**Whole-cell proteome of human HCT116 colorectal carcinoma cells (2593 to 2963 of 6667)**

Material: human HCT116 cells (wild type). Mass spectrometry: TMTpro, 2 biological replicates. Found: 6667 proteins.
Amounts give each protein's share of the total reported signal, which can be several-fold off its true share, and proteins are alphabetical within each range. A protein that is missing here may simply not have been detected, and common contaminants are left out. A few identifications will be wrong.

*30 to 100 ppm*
- AARS2 Alanine--tRNA ligase, mitochondrial
- ABR Active breakpoint cluster region-related protein
- ACOX1 Peroxisomal acyl-coenzyme A oxidase 1
- ACP1 Low molecular weight phosphotyrosine protein phosphatase
- ACY1 Aminoacylase-1
- ACYP1 Acylphosphatase-1
- ADGRE5 Adhesion G protein-coupled receptor E5
- AIFM2 Ferroptosis suppressor protein 1
- AKAP8L A-kinase anchor protein 8-like
- ALCAM CD166 antigen
- ALDH5A1 Succinate-semialdehyde dehydrogenase, mitochondrial
- ALKBH5 RNA demethylase ALKBH5
- AMPD3 AMP deaminase 3
- ANAPC5 Anaphase-promoting complex subunit 5
- ANKHD1 Ankyrin repeat and KH domain-containing protein 1
- AP2S1 AP-2 complex subunit sigma
- APOOL MICOS complex subunit MIC27
- ARAP1 Arf-GAP with Rho-GAP domain, ANK repeat and PH domain-containing protein 1
- AREL1 Apoptosis-resistant E3 ubiquitin protein ligase 1
- ARFGAP1 ADP-ribosylation factor GTPase-activating protein 1
- ARGLU1 Arginine and glutamate-rich protein 1
- ARMC1 Armadillo repeat-containing protein 1
- ARMC6 Armadillo repeat-containing protein 6
- ARMC8 Armadillo repeat-containing protein 8
- ARRB1 Beta-arrestin-1
- ARRB2 Beta-arrestin-2
- ATG4B Cysteine protease ATG4B
- ATP5ME ATP synthase F(0) complex subunit e, mitochondrial
- ATP5MF ATP synthase F(0) complex subunit f, mitochondrial
- ATP5MG ATP synthase F(0) complex subunit g, mitochondrial
- ATP6V1H V-type proton ATPase subunit H
- AVL9 Late secretory pathway protein AVL9 homolog
- BBX HMG box transcription factor BBX
- BCL2L13 Bcl-2-like protein 13
- BCL9L B-cell CLL/lymphoma 9-like protein
- BICD1 Protein bicaudal D homolog 1
- BIN1 Myc box-dependent-interacting protein 1
- BRAT1 Integrator complex assembly factor BRAT1
- BTF3L4 Transcription factor BTF3 homolog 4
- C17orf75 Protein Njmu-R1
- C2CD5 C2 domain-containing protein 5
- C9orf78 Splicing factor C9orf78
- CAAP1 Caspase activity and apoptosis inhibitor 1
- CACTIN Splicing factor Cactin
- CAMSAP1 Calmodulin-regulated spectrin-associated protein 1
- CAMSAP2 Calmodulin-regulated spectrin-associated protein 2
- CCDC43 Coiled-coil domain-containing protein 43
- CCDC90B Coiled-coil domain-containing protein 90B, mitochondrial
- CCNT1 Cyclin-T1
- CCZ1B Vacuolar fusion protein CCZ1 homolog B
- CDC42BPG Serine/threonine-protein kinase MRCK gamma
- CDK5 Cyclin-dependent kinase 5
- CENPV Centromere protein V
- CEP131 Centrosomal protein of 131 kDa
- CHMP2A Charged multivesicular body protein 2a
- CHMP4B Charged multivesicular body protein 4b
- CHMP7 Charged multivesicular body protein 7
- CHTF18 Chromosome transmission fidelity protein 18 homolog
- CIB1 Calcium and integrin-binding protein 1
- CIT Citron Rho-interacting kinase
- CLASP2 CLIP-associating protein 2
- CMTR1 Cap-specific mRNA (nucleoside-2'-O-)-methyltransferase 1
- CNPY2 Protein canopy homolog 2
- CNPY3 Protein canopy homolog 3
- COG3 Conserved oligomeric Golgi complex subunit 3
- COL12A1 Collagen alpha-1(XII) chain
- COPS7A COP9 signalosome complex subunit 7a
- COPS7B COP9 signalosome complex subunit 7b
- COPS8 COP9 signalosome complex subunit 8
- COQ9 Ubiquinone biosynthesis protein COQ9, mitochondrial
- CPSF7 Cleavage and polyadenylation specificity factor subunit 7
- CSNK2B Casein kinase II subunit beta
- CSTB Cystatin-B
- CTNNAL1 Alpha-catulin
- CTTNBP2NL CTTNBP2 N-terminal-like protein
- CWC22 Pre-mRNA-splicing factor CWC22 homolog
- DCAF11 DDB1- and CUL4-associated factor 11
- DCTD Deoxycytidylate deaminase
- DDAH2 Putative hydrolase DDAH2
- DDRGK1 DDRGK domain-containing protein 1
- DDX59 Probable ATP-dependent RNA helicase DDX59
- DEF6 Differentially expressed in FDCP 6 homolog
- DHX32 Putative pre-mRNA-splicing factor ATP-dependent RNA helicase DHX32
- DIAPH2 Protein diaphanous homolog 2
- DLGAP5 Disks large-associated protein 5
- DNAJC1 DnaJ homolog subfamily C member 1
- DNAJC19 Mitochondrial import inner membrane translocase subunit TIM14
- DNM3 Dynamin-3
- DUSP3 Dual specificity protein phosphatase 3
- DYNLL1 Dynein light chain 1, cytoplasmic
- DYNLRB1 Dynein light chain roadblock-type 1
- EED Polycomb protein EED
- EEFSEC Selenocysteine-specific elongation factor
- EFNB1 Ephrin-B1
- EHBP1 EH domain-binding protein 1
- EIF2B5 Translation initiation factor eIF2B subunit epsilon
- EIF4H Eukaryotic translation initiation factor 4H
- ELOA Elongin-A
- ELP6 Elongator complex protein 6
- EPB41L1 Band 4.1-like protein 1
- ERMP1 Endoplasmic reticulum metallopeptidase 1
- ERRFI1 ERBB receptor feedback inhibitor 1
- FAH Fumarylacetoacetase
- FAM83B Protein FAM83B
- FDPS Farnesyl pyrophosphate synthase
- FIBP Acidic fibroblast growth factor intracellular-binding protein
- FLAD1 FAD synthase
- FMR1 Fragile X messenger ribonucleoprotein 1
- FNDC3A Fibronectin type-III domain-containing protein 3A
- FRA10AC1 Protein FRA10AC1
- FRMD5 FERM domain-containing protein 5
- FUCA1 Tissue alpha-L-fucosidase
- GATAD2B Transcriptional repressor p66-beta
- GATB Glutamyl-tRNA(Gln) amidotransferase subunit B, mitochondrial
- GATD3B Putative glutamine amidotransferase-like class 1 domain-containing protein 3B, mitochondrial
- GCAT 2-amino-3-ketobutyrate coenzyme A ligase, mitochondrial
- GGA1 ADP-ribosylation factor-binding protein GGA1
- GNB2 Guanine nucleotide-binding protein G(I)/G(S)/G(T) subunit beta-2
- GNG12 Guanine nucleotide-binding protein G(I)/G(S)/G(O) subunit gamma-12
- GNPAT Dihydroxyacetone phosphate acyltransferase
- GOLPH3 Golgi phosphoprotein 3
- GORASP2 Golgi reassembly-stacking protein 2
- GPCPD1 Glycerophosphocholine phosphodiesterase GPCPD1
- GPT2 Alanine aminotransferase 2
- GSK3B Glycogen synthase kinase-3 beta
- GTF3C3 General transcription factor 3C polypeptide 3
- GUF1 Translation factor GUF1, mitochondrial
- H3-3A Histone H3.3
- H3C15 Histone H3.2
- H3Y2 Histone H3.X
- HARS2 Histidine--tRNA ligase, mitochondrial
- HCCS Holocytochrome c-type synthase
- HDAC6 Protein deacetylase HDAC6
- HELZ Probable helicase with zinc finger domain
- HERC5 E3 ISG15--protein ligase HERC5
- HEXA Beta-hexosaminidase subunit alpha
- HIBADH 3-hydroxyisobutyrate dehydrogenase, mitochondrial
- HIP1 Huntingtin-interacting protein 1
- HMGCL Hydroxymethylglutaryl-CoA lyase, mitochondrial
- HSDL1 Inactive hydroxysteroid dehydrogenase-like protein 1
- HSF1 Heat shock factor protein 1
- HSPA13 Heat shock 70 kDa protein 13
- HSPBP1 Hsp70-binding protein 1
- IDH3G Isocitrate dehydrogenase [NAD] subunit gamma, mitochondrial
- IFT25 Intraflagellar transport protein 25 homolog
- IFT27 Intraflagellar transport protein 27 homolog
- INTS10 Integrator complex subunit 10
- INTS2 Integrator complex subunit 2
- INTS6 Integrator complex subunit 6
- INTS7 Integrator complex subunit 7
- IRF2BPL Probable E3 ubiquitin-protein ligase IRF2BPL
- ITGA5 Integrin alpha-5
- KIAA1671 Uncharacterized protein KIAA1671
- KIF3A Kinesin-like protein KIF3A
- KLC3 Kinesin light chain 3
- KMT2A Histone-lysine N-methyltransferase 2A
- KPNA1 Importin subunit alpha-5
- KPNA6 Importin subunit alpha-7
- LANCL1 Glutathione S-transferase LANCL1
- LANCL2 LanC-like protein 2
- LARP4 La-related protein 4
- LENG8 Leukocyte receptor cluster member 8
- LIPA Lysosomal acid lipase/cholesteryl ester hydrolase
- LLGL1 Lethal(2) giant larvae protein homolog 1
- LPCAT4 Lysophospholipid acyltransferase LPCAT4
- LRRC8E Volume-regulated anion channel subunit LRRC8E
- LSM1 U6 snRNA-associated Sm-like protein LSm1
- LSM14B Protein LSM14 homolog B
- MAD2L2 Mitotic spindle assembly checkpoint protein MAD2B
- MAOA Amine oxidase [flavin-containing] A
- MAP2K3 Dual specificity mitogen-activated protein kinase kinase 3
- MAP3K20 Mitogen-activated protein kinase kinase kinase 20
- MAP4K2 Mitogen-activated protein kinase kinase kinase kinase 2
- MAVS Mitochondrial antiviral-signaling protein
- MBD3 Methyl-CpG-binding domain protein 3
- MCM3AP Germinal-center associated nuclear protein
- MED13L Mediator of RNA polymerase II transcription subunit 13-like
- MGA MAX gene-associated protein
- MIS12 Protein MIS12 homolog
- MKRN2 E3 ubiquitin-protein ligase makorin-2
- MOB1B MOB kinase activator 1B
- MPP7 MAGUK p55 subfamily member 7
- MRM3 rRNA methyltransferase 3, mitochondrial
- MRPL46 Large ribosomal subunit protein mL46
- MRPL53 Large ribosomal subunit protein mL53
- MRPL9 Large ribosomal subunit protein bL9m
- MRPS17 Small ribosomal subunit protein uS17m
- MRPS2 Small ribosomal subunit protein uS2m
- MRPS26 Small ribosomal subunit protein mS26
- MSTO1 Protein misato homolog 1
- MTERF3 Transcription termination factor 3, mitochondrial
- MTMR2 Phosphatidylinositol-3,5-bisphosphate 3-phosphatase MTMR2
- MVK Mevalonate kinase
- MYCBP2 E3 ubiquitin-protein ligase MYCBP2
- MYDGF Myeloid-derived growth factor
- N4BP1 NEDD4-binding protein 1
- NADK2 NAD kinase 2, mitochondrial
- NAPA Alpha-soluble NSF attachment protein
- NAPG Gamma-soluble NSF attachment protein
- NCKIPSD NCK-interacting protein with SH3 domain
- NDC80 Kinetochore protein NDC80 homolog
- NDRG3 Protein NDRG3
- NDUFB10 NADH dehydrogenase [ubiquinone] 1 beta subcomplex subunit 10
- NDUFB5 NADH dehydrogenase [ubiquinone] 1 beta subcomplex subunit 5, mitochondrial
- NDUFB7 NADH dehydrogenase [ubiquinone] 1 beta subcomplex subunit 7
- NEDD8 Ubiquitin-like protein NEDD8
- NIPSNAP1 Protein NipSnap homolog 1
- NOL9 Polynucleotide 5'-hydroxyl-kinase NOL9
- NOTCH2 Neurogenic locus notch homolog protein 2
- NSMCE3 Non-structural maintenance of chromosomes element 3 homolog
- NSMCE4A Non-structural maintenance of chromosomes element 4 homolog A
- NSRP1 Nuclear speckle splicing regulatory protein 1
- NUB1 NEDD8 ultimate buster 1
- NUBP2 Cytosolic Fe-S cluster assembly factor NUBP2
- NUCB2 Nucleobindin-2
- NUDCD2 NudC domain-containing protein 2
- NUF2 Kinetochore protein Nuf2
- NUP42 Nucleoporin NUP42
- NVL Nuclear valosin-containing protein-like
- ODR4 Protein odr-4 homolog
- OGFOD1 Prolyl 3-hydroxylase OGFOD1
- OGFR Opioid growth factor receptor
- OPLAH 5-oxoprolinase
- OSBPL11 Oxysterol-binding protein-related protein 11
- OSBPL6 Oxysterol-binding protein-related protein 6
- OSBPL9 Oxysterol-binding protein-related protein 9
- OSTF1 Osteoclast-stimulating factor 1
- PABPN1 Polyadenylate-binding protein 2
- PALD1 Paladin
- PARG Poly(ADP-ribose) glycohydrolase
- PBDC1 Protein PBDC1
- PBK Lymphokine-activated killer T-cell-originated protein kinase
- PC Pyruvate carboxylase, mitochondrial
- PCCB Propionyl-CoA carboxylase beta chain, mitochondrial
- PCF11 Pre-mRNA cleavage complex 2 protein Pcf11
- PDCD6 Programmed cell death protein 6
- PDIA5 Protein disulfide-isomerase A5
- PDXK Pyridoxal kinase
- PELP1 Proline-, glutamic acid- and leucine-rich protein 1
- PHC2 Polyhomeotic-like protein 2
- PHF10 PHD finger protein 10
- PHF5A PHD finger-like domain-containing protein 5A
- PHLDA2 Pleckstrin homology-like domain family A member 2
- PIGT GPI-anchor transamidase component PIGT
- PIR Pirin
- PMM1 Phosphomannomutase 1
- PNPLA6 Patatin-like phospholipase domain-containing protein 6
- POLA2 DNA polymerase alpha subunit B
- PPIE Peptidyl-prolyl cis-trans isomerase E
- PPIL2 RING-type E3 ubiquitin-protein ligase PPIL2
- PPM1B Protein phosphatase 1B
- PPP4R1 Serine/threonine-protein phosphatase 4 regulatory subunit 1
- PQBP1 Polyglutamine-binding protein 1
- PRIM2 DNA primase large subunit
- PRKAG1 5'-AMP-activated protein kinase subunit gamma-1
- PRPS1 Ribose-phosphate pyrophosphokinase 1
- PRUNE1 Exopolyphosphatase PRUNE1
- PSMB1 Proteasome subunit beta type-1
- PSMB4 Proteasome subunit beta type-4
- PSMF1 Proteasome inhibitor PI31 subunit
- PTCD2 Pentatricopeptide repeat-containing protein 2, mitochondrial
- PVR Poliovirus receptor
- RAB12 Ras-related protein Rab-12
- RAB13 Ras-related protein Rab-13
- RAB1A Ras-related protein Rab-1A
- RAB25 Ras-related protein Rab-25
- RAB6A Ras-related protein Rab-6A
- RANBP9 Ran-binding protein 9
- RAPGEF6 Rap guanine nucleotide exchange factor 6
- RAVER1 Ribonucleoprotein PTB-binding 1
- RB1CC1 RB1-inducible coiled-coil protein 1
- RBM19 Probable RNA-binding protein 19
- RBM6 RNA-binding protein 6
- RBPJ Recombining binding protein suppressor of hairless
- RCOR1 REST corepressor 1
- RHOG Rho-related GTP-binding protein RhoG
- RHOT2 Mitochondrial Rho GTPase 2
- RINT1 RAD50-interacting protein 1
- RNASET2 Ribonuclease T2
- RPS19BP1 Active regulator of SIRT1
- RPUSD2 Pseudouridylate synthase RPUSD2
- RRP9 U3 small nucleolar RNA-interacting protein 2
- RTKN Rhotekin
- S100A16 Protein S100-A16
- SBF1 Myotubularin-related protein 5
- SCAF11 Protein SCAF11
- SCPEP1 Retinoid-inducible serine carboxypeptidase
- SCYL1 N-terminal kinase-like protein
- SDCBP Syntenin-1
- SEC22B Vesicle-trafficking protein SEC22b
- SEC62 Translocation protein SEC62
- SEPHS1 Selenide, water dikinase 1
- SGPL1 Sphingosine-1-phosphate lyase 1
- SLC25A10 Mitochondrial dicarboxylate carrier
- SLC4A7 Sodium bicarbonate cotransporter 3
- SMARCA1 SWI/SNF-related matrix-associated actin-dependent regulator of chromatin subfamily A member 1
- SMARCB1 SWI/SNF-related matrix-associated actin-dependent regulator of chromatin subfamily B member 1
- SMC6 Structural maintenance of chromosomes protein 6
- SMG8 Nonsense-mediated mRNA decay factor SMG8
- SNAP23 Synaptosomal-associated protein 23
- SNRPD3 Small nuclear ribonucleoprotein Sm D3
- SNU13 NHP2-like protein 1
- SNX3 Sorting nexin-3
- SNX4 Sorting nexin-4
- SPECC1 Cytospin-B
- SPOCD1 SPOC domain-containing protein 1
- SRSF10 Serine/arginine-rich splicing factor 10
- SRSF7 Serine/arginine-rich splicing factor 7
- SSR1 Translocon-associated protein subunit alpha
- STAMBP STAM-binding protein
- STAU2 Double-stranded RNA-binding protein Staufen homolog 2
- STRBP Spermatid perinuclear RNA-binding protein
- STX12 Syntaxin-12
- STXBP1 Syntaxin-binding protein 1
- SUSD2 Sushi domain-containing protein 2
- SUZ12 Polycomb protein SUZ12
- TAF2 Transcription initiation factor TFIID subunit 2
- TAF7 Transcription initiation factor TFIID subunit 7
- TAOK1 Serine/threonine-protein kinase TAO1
- TASOR Protein TASOR
- TBC1D23 TBC1 domain family member 23
- TBC1D8B TBC1 domain family member 8B
- TFAM Transcription factor A, mitochondrial
- THOC7 THO complex subunit 7
- THYN1 Thymocyte nuclear protein 1
- TIMM8B Mitochondrial import inner membrane translocase subunit Tim8 B
- TJP3 Tight junction protein ZO-3
- TMEM43 Transmembrane protein 43
- TMX4 Thioredoxin-related transmembrane protein 4
- TOM1 Target of Myb1 membrane trafficking protein
- TOMM5 Mitochondrial import receptor subunit TOM5 homolog
- TOX4 TOX high mobility group box family member 4
- TRA2A Transformer-2 protein homolog alpha
- TRAPPC6B Trafficking protein particle complex subunit 6B
- TRAPPC8 Trafficking protein particle complex subunit 8
- TRIM24 Transcription intermediary factor 1-alpha
- TRIM26 Tripartite motif-containing protein 26
- TRMT112 Multifunctional methyltransferase subunit TRM112-like protein
- TSPO Translocator protein
- TST Thiosulfate sulfurtransferase
- TXLNG Gamma-taxilin
- UBE2V1 Ubiquitin-conjugating enzyme E2 variant 1
- UBE2Z Ubiquitin-conjugating enzyme E2 Z
- UBFD1 Ubiquitin domain-containing protein UBFD1
- UBQLN1 Ubiquilin-1
- UBQLN4 Ubiquilin-4
- UBXN1 UBX domain-containing protein 1
- UBXN4 UBX domain-containing protein 4
- UFM1 Ubiquitin-fold modifier 1
- VPS16 Vacuolar protein sorting-associated protein 16 homolog
- VPS33A Vacuolar protein sorting-associated protein 33A
- VPS39 Vam6/Vps39-like protein
- VPS53 Vacuolar protein sorting-associated protein 53 homolog
- WDR26 WD repeat-containing protein 26
- WDR4 tRNA (guanine-N(7)-)-methyltransferase non-catalytic subunit WDR4
- WDR48 WD repeat-containing protein 48
- WDR6 tRNA (34-2'-O)-methyltransferase regulator WDR6
- WDR7 WD repeat-containing protein 7
- WDR77 Methylosome protein WDR77
- WNK1 Serine/threonine-protein kinase WNK1
- WTAP Pre-mRNA-splicing regulator WTAP
- XRCC1 DNA repair protein XRCC1
- YBEY Endoribonuclease YbeY
- YTHDF3 YTH domain-containing family protein 3
- ZC2HC1A Zinc finger C2HC domain-containing protein 1A
- ZC3H11A Zinc finger CCCH domain-containing protein 11A
- ZMYM4 Zinc finger MYM-type protein 4
- ZNF185 Zinc finger protein 185
- ZNF512 Zinc finger protein 512
- ZNF598 E3 ubiquitin-protein ligase ZNF598
- ZNG1B Zinc-regulated GTPase metalloprotein activator 1B